## Mus musculus Adgre5 Adhesion G protein-coupled receptor E5 [Q9Z0M6]

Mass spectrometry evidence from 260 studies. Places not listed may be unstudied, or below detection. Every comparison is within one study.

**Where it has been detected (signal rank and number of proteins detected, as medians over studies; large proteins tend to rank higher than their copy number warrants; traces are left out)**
* mast cells — rank 150 of 6600 (1 study)
* bone marrow neutrophils — rank 510 of 3700 (4 studies, 390 to 1100)
* lung endothelial cells — rank 280 of 900 (1 study)
* femur — rank 890 of 6200 (1 study)
* pelvis — rank 950 of 6100 (1 study)
* synovial fluid — rank 550 of 2000 (1 study)
* blood serum — rank 360 of 840 (3 studies, 310 to 500)
* ascites — rank 500 of 1500 (2 studies, 410 to 600)
* forearm bone — rank 1100 of 6400 (1 study)
* Hoxb8-derived neutrophils — rank 850 of 3900 (1 study)
* peritoneal macrophages — rank 1200 of 6800 (1 study)
* lung neutrophils — rank 900 of 4000 (2 studies, 890 to 910)
* blood plasma — rank 470 of 960 (7 studies, 330 to 520)
* IMG microglial cells — rank 1400 of 7700 (2 studies, 1200 to 1500)
* bone marrow monocytes — rank 1100 of 4100 (1 study)
* marginal zone B cells — rank 1300 of 4900 (1 study)
* activated splenocytes — rank 1300 of 5000 (1 study)
* splenic marginal zone B cells — rank 1300 of 4900 (1 study)
* bone marrow — rank 1300 of 4400 (4 studies, 940 to 2900)
* lung — rank 1500 of 5700 (18 studies, middle half 940 to 1700)
* muscle satellite cells — rank 1000 of 2700 (1 study)
* bronchoalveolar lavage fluid — rank 660 of 1100 (1 study)
* gonadal white adipocytes — rank 1800 of 7600 (1 study)
* gonadal white adipose tissue — rank 700 of 1000 (1 study)
* spleen — rank 1800 of 6600 (11 studies, middle half 1400 to 2600)
* CD4+ T cells — rank 1800 of 7100 (7 studies, 1100 to 2500)
* brown adipose tissue — rank 1700 of 6000 (3 studies, 1600 to 3700)
* primary myoblasts — rank 1600 of 5000 (2 studies, 730 to 2500)
* C2C12 myotubes — rank 1400 of 3700 (4 studies, 790 to 2000)
* natural killer cells — rank 1500 of 4600 (1 study)
* thymus — rank 2000 of 7800 (3 studies, 1100 to 3300)
* thoracic aorta — rank 2100 of 7900 (1 study)
* peritoneal exudate cells — rank 1600 of 4700 (1 study)
* kidney glomerulus — rank 2200 of 8800 (1 study)
* calvaria — rank 1600 of 4600 (1 study)
* hepatoma cells — rank 2300 of 8600 (1 study)
* lymph node T cells — rank 2000 of 7000 (1 study)
* MutuDC cells — rank 2000 of 6400 (1 study)
* AML12 cells — rank 1800 of 5600 (2 studies, 1800 to 1900)
* B cells — rank 1900 of 6000 (3 studies, 1900 to 2400)
* CGR8 cells — rank 1900 of 6000 (1 study)
* peritoneal mast cells — rank 1700 of 4700 (1 study)
* jejunum — rank 2200 of 7600 (2 studies, 1700 to 2700)
* bone marrow pro/pre-B cells — rank 1600 of 4200 (1 study)
* cerebrospinal fluid — rank 1200 of 2100 (2 studies, 1100 to 1300)
* activated T cells — rank 1200 of 2300 (1 study)
* cardiomyocytes — rank 1900 of 5500 (1 study)
* spleen B cells — rank 2000 of 5900 (2 studies, 1800 to 2200)
* blood myeloid cells — rank 2000 of 6000 (1 study)
* T cells — rank 2100 of 6100 (3 studies, 1500 to 2500)
* activated B cells — rank 2400 of 7800 (2 studies, 1100 to 3700)
* blood basophils — rank 1700 of 3700 (1 study)
* pulmonary artery smooth muscle cells — rank 1300 of 2200 (1 study)
* leukemia stem cells — rank 2100 of 6100 (2 studies, 1400 to 2900)
* intestine — rank 2500 of 7800 (2 studies, 2100 to 2800)
* renal proximal tubule cells — rank 1300 of 2000 (1 study)
* lymph node fibroblastic reticular cells — rank 1500 of 2800 (1 study)
* AML cells — rank 2200 of 5600 (1 study)
* gonadal adipose tissue — rank 2300 of 6400 (1 study)
* T-cell blasts — rank 1900 of 4100 (1 study)
* splenic red pulp macrophages — rank 2300 of 6400 (1 study)
* C2C12 cells — rank 2300 of 6100 (2 studies, 1800 to 2700)
* fibroblasts — rank 2600 of 7900 (1 study)
* visceral adipose tissue — rank 2300 of 6300 (2 studies, 1500 to 3200)
* liver-recruited macrophages — rank 2000 of 4600 (1 study)
* Paneth cells — rank 2000 of 4600 (1 study)
* astrocytes — rank 2500 of 6800 (2 studies, 1200 to 3800)
* Paneth cells (Mus musculus with Salmonella enterica) — rank 2100 of 4600 (1 study)
* naive CD8+ T cells — rank 2100 of 4700 (2 studies, 2000 to 2200)
* bone marrow inflammatory monocytes — rank 2500 of 6700 (1 study)
* pericytes — rank 2200 of 5000 (1 study)
* γδT17 cells — rank 2400 of 6100 (1 study)
* preCFU-E bone marrow progenitors — rank 2100 of 4400 (1 study)
* aorta — rank 2100 of 4600 (2 studies, 2000 to 2300)
* cerebral microvessels — rank 1500 of 2300 (1 study)
* bone marrow-derived dendritic cells — rank 1600 of 2600 (1 study)
* glomeruli — rank 3200 of 9700 (1 study)
* spleen T cells — rank 1900 of 3300 (1 study)
* osteoclasts — rank 1900 of 3400 (1 study)
* lung tumor — rank 2400 of 5500 (1 study)
* glomerular endothelial cells — rank 2100 of 4000 (1 study)
* podocytes — rank 2900 of 7400 (1 study)
* cytotoxic T cells — rank 2800 of 6600 (5 studies, 2400 to 2900)
* embryonic fibroblasts — rank 2800 of 6500 (13 studies, middle half 2100 to 3900)
* mesangial cells — rank 2000 of 3500 (1 study)
* epididymal white adipose tissue — rank 2700 of 6200 (3 studies, 2300 to 2800)
* CD8+ T cells — rank 2800 of 6700 (11 studies, middle half 1600 to 3100)
* induced regulatory T cells — rank 2200 of 3800 (1 study)
* spinal cord macrophages — rank 3200 of 8400 (1 study)
* muscle — rank 2100 of 3500 (1 study)
* subcutaneous adipose tissue — rank 2800 of 6200 (2 studies, 2300 to 3300)
* colon — rank 3300 of 8200 (4 studies, 1900 to 5700)
* bone marrow-derived macrophages — rank 3200 of 8000 (2 studies, 2200 to 4300)
* colon epithelium (Mus musculus with Citrobacter rodentium) — rank 2900 of 6300 (1 study)
* skeletal muscle — rank 3000 of 6500 (3 studies, 2400 to 5700)
* preMegE bone marrow progenitors — rank 2500 of 4200 (1 study)
* glomerulus — rank 3000 of 6200 (4 studies, 2100 to 4200)
* heart — rank 2900 of 5900 (5 studies, 2300 to 4800)
* preosteoclasts — rank 2900 of 5600 (1 study)
* liver endothelial cells — rank 2500 of 4100 (1 study)
* brain endothelial cells — rank 2900 of 5500 (3 studies, 2700 to 4600)
* ileum — rank 3100 of 6100 (1 study)
* muscle stem cells — rank 3100 of 5900 (2 studies, 2500 to 3800)
* sperm — rank 2800 of 4700 (2 studies, 2500 to 3100)
* embryonic stem cells — rank 3200 of 6200 (12 studies, middle half 2500 to 3600)
* naive CD4+ T cells — rank 2700 of 4200 (2 studies, 2500 to 2800)
* subcutaneous white adipose tissue — rank 3200 of 6100 (3 studies, 2600 to 3300)
* activated CD4+ T cells — rank 2900 of 4800 (1 study)
* distal colon — rank 3300 of 6000 (1 study)
* proximal colon — rank 3400 of 5900 (1 study)
* small intestine — rank 3700 of 6900 (1 study)
* blood progenitor cells — rank 4100 of 8300 (1 study)
* stomach — rank 4000 of 7700 (3 studies, 2800 to 4300)
* bEnd.3 cells — rank 3400 of 5300 (2 studies, 3200 to 3700)
* skin fibroblasts — rank 3500 of 5400 (1 study)
* adipose tissue — rank 3900 of 6500 (1 study)
* forebrain — rank 4200 of 7600 (1 study)
* cortex — rank 4000 of 6700 (1 study)
* lung adenocarcinoma cells — rank 3700 of 5500 (1 study)
* liver sinusoidal endothelial cells — rank 4000 of 6500 (1 study)
* large intestine — rank 4300 of 7300 (1 study)
* Th2 cells — rank 4300 of 7200 (2 studies, 4200 to 4400)
* liver — rank 4400 of 7300 (8 studies, middle half 2700 to 4600)
* sciatic nerve — rank 4300 of 7000 (3 studies, 4000 to 4500)
* NIH-3T3 cells — rank 4300 of 6800 (1 study)
* mammary xenograft tumor (Homo sapiens with Mus musculus) — rank 4800 of 8100 (1 study)
* hippocampus — rank 4700 of 7600 (2 studies, 3700 to 5700)
* ovary — rank 4500 of 6900 (2 studies, 4100 to 4800)
* dorsal root ganglion — rank 4700 of 7600 (2 studies, 3000 to 6400)
* lung fibroblasts — rank 4700 of 7100 (1 study)
* colon epithelial cells — rank 4800 of 7300 (2 studies, 4500 to 5100)
* kidney — rank 5000 of 8100 (2 studies, 4800 to 5200)
* B16-F10 cells — rank 5000 of 7400 (1 study)

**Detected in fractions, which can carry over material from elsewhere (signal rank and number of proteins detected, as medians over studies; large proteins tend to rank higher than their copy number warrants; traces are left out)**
* splenic dendritic cells, plasma membrane — rank 70 of 1400 (1 study)
* T cells, extracellular vesicles — rank 73 of 620 (1 study)
* embryonic stem cells, cell surface — rank 96 of 1000 (1 study)
* induced regulatory T cells, cell surface — rank 160 of 2400 (1 study)
* T-cell blasts, T-cell immunological synaptosomes — rank 220 of 3300 (1 study)
* T-cell blasts, exosomes — rank 220 of 3100 (1 study)
* pancreatic cancer cells, cell surface — rank 120 of 590 (1 study)
* blood serum, glycoprotein enrichment — rank 130 of 600 (1 study)
* blood serum, LDL — rank 120 of 400 (1 study)
* cytotoxic T cells, extracellular vesicles — rank 260 of 1500 (1 study)
* B16-F1R2 cells, extracellular vesicles — rank 290 of 1500 (1 study)
* E0771 LM2 cells, plasma membrane — rank 590 of 3300 (1 study)
* blood serum, depleted of abundant proteins — rank 430 of 1700 (2 studies, 81 to 770)
* splenic dendritic cells, intracellular compartment — rank 400 of 1500 (1 study)
* lung, extracellular vesicles — rank 550 of 2600 (1 study)
* B16-F1 cells, extracellular vesicles — rank 420 of 1500 (1 study)
* spleen, integral membranes — rank 540 of 2200 (1 study)
* bone marrow, membranes — rank 1100 of 8500 (1 study)
* lung, integral membranes — rank 580 of 2200 (1 study)
* gonadal white adipocytes, culture medium — rank 1300 of 6900 (1 study)
* bone marrow neutrophils, neutrophil extracellular traps — rank 1300 of 4600 (1 study)
* C2C12 cells, cytoplasm — rank 1900 of 6900 (1 study)

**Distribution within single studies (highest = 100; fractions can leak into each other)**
* lung 100, thymus 33, spleen 23
* lung 100, gonadal adipose tissue 73, subcutaneous white adipose tissue 63, bone marrow 52, down to brain 14
* fractions of 4T1 cells: small extracellular vesicles 100, 2800 g pellet 53, motile vesicles 52, large extracellular vesicles 39, down to blebbisomes 34

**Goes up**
* anti-IgM (40 h) vs naive, in B cells purified from lymph nodes of adult C57BL/6 mice: 2x (n=3)
* anti-IgM + anti-CD40 (40 h) vs naive, in B cells purified from lymph nodes of adult C57BL/6 mice: 1.7x (n=3)
* anti-IgM + anti-CD40 + IL-4 (40 h) vs naive, in B cells purified from lymph nodes of adult C57BL/6 mice: 1.6x (n=3)
* anti-IgM + IL-4 (40 h) vs naive, in B cells purified from lymph nodes of adult C57BL/6 mice: 2x (n=3)
* LPS (48 h) vs unchallenged, wild type mice, in bronchoalveolar lavage fluid of mice: 3.8x
* LPS (48 h) vs unchallenged, mannose receptor knockout mice, in bronchoalveolar lavage fluid of mice: 5.9x
* Igf2 GGCT motif deletion vs wild type, in C2C12 mouse myoblast cell lysates: 2.2x
* Usp30 knockout vs wild type, IL-2 maintained, in in vitro activated cytotoxic T lymphocytes from mouse, maintained in IL-2: 1.9x (n=4)
* Usp30 knockout vs wild type, both restimulated with anti-CD3 for 4.5 h, in in vitro activated cytotoxic T lymphocytes from mouse, maintained in IL-2: 1.6x (n=4)
* Usp30 knockout vs wild type, both restimulated with anti-CD3 for 4.5 h plus cycloheximide, in in vitro activated cytotoxic T lymphocytes from mouse, maintained in IL-2: 1.6x (n=4)
* CYLD-deficient vs wild-type, day 3 of reprogramming, in mouse embryonic fibroblasts and early iPSC colonies during reprogramming with Yamanaka factors: 2x (n=3)
* CYLD-deficient vs wild-type, day 4 of reprogramming, in mouse embryonic fibroblasts and early iPSC colonies during reprogramming with Yamanaka factors: 2x (n=3)
* day 3 vs day 0 of reprogramming, CYLD-deficient, in mouse embryonic fibroblasts and early iPSC colonies during reprogramming with Yamanaka factors: 3.2x (n=3)
* Clpp knockout vs control, both with non-targeting siRNA, in immortalized mouse embryonic fibroblasts: quantified only in CLPP KO (n=3)
* 8 weeks high-fat diet vs 8 weeks regular chow, in epididymal visceral white adipose tissue of mice: 1.7x (n=5)
* 4 weeks high-fat diet then 4 weeks chow vs 8 weeks regular chow, in epididymal visceral white adipose tissue of mice: 2.2x (n=5)
* day 4 neutrophils vs day 0 progenitors, control cells, in neutrophils differentiated from mouse Hoxb8 cells for 4 days vs mouse Hoxb8 cell-derived progenitors, before differentiation: 29x (n=3)
* high-fat diet-induced obesity vs chow-fed control, in inguinal white adipose tissue of adult male C57BL/6J mice: 1.8x (n=5)
* ischemia-reperfusion injury vs sham, both on control diet, in kidney of male mice: 1.9x (n=3)
* ischemia-reperfusion injury vs sham, both on methionine-deprived diet, in kidney of male mice: 2.1x (n=3)
* CDAHFD vs regular chow, in liver of mice: 2x (n=6)
* CCl4 vs olive oil control, in liver of male C57BL/6 mice: 1.5x (n=3)
* hepatocyte-specific Atg7 knockout vs control, in cytoplasmic fraction of livers from 3-month-old C57BL/6 mice: 3.2x
* hepatocyte Atg7 knockout with p62 S351A vs control, in cytoplasmic fraction of livers from 3-month-old C57BL/6 mice: 4.6x
* osmotic stress (sucrose 450 mosm/L, 24 h) vs control medium, both mock transfected, in mouse embryonic fibroblast (MEF) cells: 2.3x (n=5)
* osmotic stress (sucrose 450 mosm/L, 24 h) vs control medium, both Bpgm knockdown, in mouse embryonic fibroblast (MEF) cells: 1.8x (n=5)
* bafilomycin A1 vs mock, in MutuDC dendritic cell line from mouse: 1.8x (n=3)
* cerulein-induced acute pancreatitis vs sham, in pancreas of mice: 2.4x (n=6)
* imiquimod with vehicle gel vs vehicle gel only, in back skin of adult mice: 1.7x (n=6)
* fluvastatin pre-treatment vs none, both LPS + IL-4 in normal medium, in splenic B cells from adult C57BL/6J mice: 3.3x (n=4)
* fluvastatin pre-treatment vs none, both LPS + IL-4 in cholesterol-free medium, in splenic B cells from adult C57BL/6J mice: 2.7x (n=4)
* activated (CD11a-positive) vs control (CD11a-negative) CD4+ T cells, in P2rx7 knockout mice, in flow-sorted splenic CD4+ T cells from Plasmodium chabaudi-infected mice at day 6 of infection: 2.4x (n=3)
* Marchf1 knockout vs wild type, in splenic dendritic cells of mice: 2x (n=2)
* high-fat diet vs control diet, in subcutaneous white adipose tissue of adult male C57BL/6 mice: 1.8x (n=6)
* high-fat diet in low responders vs control diet, in subcutaneous white adipose tissue of adult male C57BL/6 mice: 1.7x (n=5)

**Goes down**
* GATA-2 -77 enhancer mutant vs wild type, in FACS-sorted blood progenitor cells from mice: 2.5x (n=3)
* methyl beta-cyclodextrin (24 h) vs vehicle, in membrane fraction of bone marrow cells from INR leukemic mice cultured ex vivo: 1.6x (n=3)
* leukemia with heterozygous mutant IL7R vs control pro/pre-B cells, in sorted CD45-intermediate B220-intermediate IgM-negative pro- and pre-B cell precursors from bone marrow of mice: 2.8x (n=3)
* leukemia with homozygous mutant IL7R vs control pro/pre-B cells, in sorted CD45-intermediate B220-intermediate IgM-negative pro- and pre-B cell precursors from bone marrow of mice: 2x (n=3)
* sorafenib vs DMSO, in C2C12 mouse myotubes: 1.8x (n=3)
* oxaliplatin (50 uM, 48 h) vs vehicle, in cultured dorsal root ganglion explants of adult wild-type mice: 1.8x (n=4)
* oxaliplatin (25 uM, 48 h) vs vehicle, in cultured dorsal root ganglion explants of adult wild-type mice: 1.9x (n=4)
* Lonp1 siRNA knockdown vs non-targeting siRNA, both in Clpp knockout cells, in immortalized mouse embryonic fibroblasts: quantified only in CLPP KO (n=3)
* 24 h of epiblast-like cell induction vs untreated, in mouse embryonic stem cells (E14TG2a) differentiated towards epiblast-like cells: 4.1x (n=4)
* 48 h of epiblast-like cell induction vs untreated, in mouse embryonic stem cells (E14TG2a) differentiated towards epiblast-like cells: quantified only in 0 min (n=4)
* 72 h of epiblast-like cell induction vs untreated, in mouse embryonic stem cells (E14TG2a) differentiated towards epiblast-like cells: quantified only in 0 min (n=4)
* serum/LIF steady state vs 2iL ground state, in mouse E14Tg2a embryonic stem cells: quantified only in 2iL ground state (n=3)
* epiblast-like stem cells (72 h) vs 2iL ground state, in mouse E14Tg2a embryonic stem cells: 1.6x (n=3)
* 2iL to serum/LIF for 3 days vs 2iL, in mouse E14Tg2a embryonic stem cells: 2.3x (n=3)
* 2iL to serum/LIF for 7 days vs 2iL, in mouse E14Tg2a embryonic stem cells: 2.3x (n=3); this study has 2 more such comparisons
* LPS (24 h) vs untreated, in wild type cells, in immortalized adult-derived mouse microglial (IMG) cells: 4.3x (n=3)
* LPS (24 h) vs untreated, in Kdm5b knockout cells, in immortalized adult-derived mouse microglial (IMG) cells: 6.1x (n=3)
* Kdm5b knockout pool vs wild type, both with LPS for 24 h, in immortalized adult-derived mouse microglial (IMG) cells: 1.6x (n=3)
* LPS (24 h) vs untreated, in MARCKS knockout cells, in immortalized mouse macrophages with CRISPR MARCKS knockout: 2.4x (n=3)
* 4 weeks vs 1 week of age, in kidney of C57BL/6J mice: 1.8x (n=10)
* AML1-ETO-driven vs MLL-AF9-driven leukemia, in leukemia stem cell-enriched GFP+Kit+ bone marrow cells from mice transplanted with LSK cells transduced with an oncogene: 3.8x (n=4)
* NPLC0393 vs no NPLC0393, both with CCl4, in liver of male C57BL/6 mice: 1.4x (n=3)
* 4 weeks vs 1 week of age, in liver of C57BL/6J mice: 1.9x (n=10)
* p62 T352A knock-in vs p62 wild type, both with hepatocyte Atg7 knockout, in cytoplasmic fraction of livers from 3-month-old C57BL/6 mice: 3.3x
* bleomycin (21 days) vs PBS, in wild type, in lung of adult C57BL/6J mice: 1.4x (n=3)
* MARCH1 overexpression vs control vector, in cell-surface proteins captured from mouse M1 myeloid leukemia cells: quantified only in control (n=5)
* CpG vs mock, in MutuDC dendritic cell line from mouse: 2.1x (n=3)
* 24 h 2D culture of primary hepatocytes vs whole liver, in primary hepatocytes isolated from liver of adult male C57BL/6NTac mice and 2D-cultured vs liver of adult male C57BL/6NTac mice: 7.5x (n=8)
* cligosiban vs vehicle gel, both with imiquimod, in back skin of adult mice: 1.5x (n=6)
* IL-1β and IL-23 (psoriatic) vs IL-7 alone (homeostatic), in in vitro-expanded IL-17-producing γδ T cells from mouse lymph nodes: 1.8x (n=12)

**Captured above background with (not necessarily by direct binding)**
* CD5-OST pull-down vs wild-type control pull-down, not stimulated, in Strep-Tactin pull-downs from short-term expanded primary CD4+ T cells of mice: 3.4x (n=3)
* CD5-OST pull-down vs wild-type control pull-down, anti-CD3 and anti-CD4 stimulation for 120 s, in Strep-Tactin pull-downs from short-term expanded primary CD4+ T cells of mice: quantified only in CD5 120 s (n=3)
* CD5-OST pull-down vs wild-type control pull-down, anti-CD3 and anti-CD4 stimulation for 300 s, in Strep-Tactin pull-downs from short-term expanded primary CD4+ T cells of mice: quantified only in CD5 300 s (n=3)
* KLF5 antibody pull-down vs IgG control, in anti-KLF5 and control IgG immunoprecipitations from mouse E14 embryonic stem cells: quantified only in ESC KLF5 (n=3)
* KLF5 antibody pull-down vs IgG control, in anti-KLF5 and control IgG immunoprecipitations from mouse trophoblast stem cells: quantified only in TSC KLF5 (n=3)

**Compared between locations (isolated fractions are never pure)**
* MoVes vs small EVs, in extracellular vesicles from mouse 4T1 breast cancer cells: 1.5x lower (n=3)
* CD11b-high vs CD11b-low precursors, both from control mice, in Mus musculus bone marrow monocytes: 1.7x higher (n=4)
* brain capillary fraction vs whole brain lysate, in Mus musculus: 10x higher (n=4)
* isolated brain endothelial cells vs full brain tissue, in Mus musculus: quantified only in Brain endothelial cells (n=4)
* lung vs kidney, in Mus musculus: quantified only in lung (n=3)
* podocytes vs endothelial cells, in Mus musculus: quantified only in endothelial (n=5)
* TIS vs parental cell lysate, in Mus musculus T-cell blasts: 38x higher (n=3)
* exosomes vs parental cell lysate, in Mus musculus T-cell blasts: 55x higher (n=3)
* TIS vs parental cell lysate, in Mus musculus T-cell blasts: 34x higher (n=3)
* exosomes vs parental cell lysate, in Mus musculus T-cell blasts: 26x higher (n=3)

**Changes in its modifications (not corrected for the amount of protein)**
* S814 phosphorylation (Q9Z0M6): HBSS starvation (1 h) vs fed DMEM, in ULK1-re-expressing cells, in ULK1/ULK2 double knockout mouse embryonic fibroblasts: 2.1x lower (n=5)
* S816 phosphorylation (Q9Z0M6): 4OHT induction of cRAF-ErT2 (2 h) vs non-induced, both with DMSO, in Erk1-knockout, Erk2-null mouse embryonic stem cells expressing analogue-sensitive Erk2 Q103A and inducible cRAF-ErT2: 4.3x higher (n=3)
* S816 phosphorylation (Q9Z0M6): 1-NM-PP1 vs DMSO pretreatment, both with 4OHT induction, in Erk1-knockout, Erk2-null mouse embryonic stem cells expressing analogue-sensitive Erk2 Q103A and inducible cRAF-ErT2: 2.9x lower (n=3)
* T135 O-GalNAc glycosylation (Q9Z0M6): Galnt3 knockout vs wild type, in submandibular gland of six-month-old male mice: 1.9x lower (n=2)
* Y793 phosphotyrosine (Q9Z0M6): Fgfr2 lacking exon 18 vs full-length Fgfr2, in mouse NMuMG mammary epithelial cells stably expressing the indicated construct: 1.5x lower (n=3)